# RPL22 (Large ribosomal subunit protein eL22) in Bos taurus

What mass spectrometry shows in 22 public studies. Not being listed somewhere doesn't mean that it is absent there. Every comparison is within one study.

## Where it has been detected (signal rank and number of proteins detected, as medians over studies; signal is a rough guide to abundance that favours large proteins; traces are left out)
- cumulus cells	rank 82 of 2100 (1 study)
- submandibular gland	rank 160 of 3100 (1 study)
- corpus luteum	rank 420 of 1700 (1 study)
- endometrial epithelial cells	rank 440 of 1700 (1 study)
- anterior pituitary	rank 720 of 3800 (1 study)
- blastocyst	rank 560 of 2200 (2 studies, 260 to 870)
- testis	rank 860 of 4400 (1 study)
- milk somatic cells	rank 540 of 1500 (1 study)
- MDBK cells	rank 990 of 3100 (1 study)
- MDBK cells (Bos taurus with Caprine alphaherpesvirus 1)	rank 1000 of 3100 (1 study)
- 8-12 cell embryo	rank 1000 of 1600 (1 study)
- embryo	rank 1200 of 1700 (1 study)
- sperm	rank 1600 of 2500 (1 study)
- rumen epithelium	rank 1900 of 3000 (1 study)
- kidney	rank 2600 of 5200 (1 study)
- granulosa cells	rank 2500 of 4100 (1 study)
- arcuate nucleus	rank 3000 of 4300 (1 study)

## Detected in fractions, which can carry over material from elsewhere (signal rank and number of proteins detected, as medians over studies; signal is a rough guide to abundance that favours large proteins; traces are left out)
- blood serum, filter-retained particles	rank 260 of 1100 (1 study)
- uterine fluid, extracellular vesicles	rank 370 of 2100 (1 study)
- ovarian medulla, decellularized extracellular matrix	rank 490 of 2200 (1 study)
- heart, mitochondria	rank 650 of 3500 (1 study)
- rod outer segments, membranes	rank 820 of 2900 (1 study)

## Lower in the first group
- estrous cycle day 8-12 vs day 5-7 [corpus luteum of German Fleckvieh dairy cows]: 1.6× (n=8)
- estrous cycle day >18 vs day 13-17 (regression) [corpus luteum of German Fleckvieh dairy cows]: 2× (n=8)

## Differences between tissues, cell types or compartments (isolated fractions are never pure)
- outer cortex region 1 vs outer cortex region 2 [insoluble fraction of lens cortex fiber cells from bovine lenses]: 4.5× higher (n=4)
- outer cortex region 1 vs outer cortex region 2 [soluble fraction of lens cortex fiber cells from bovine lenses]: quantified only in OC1 (n=4)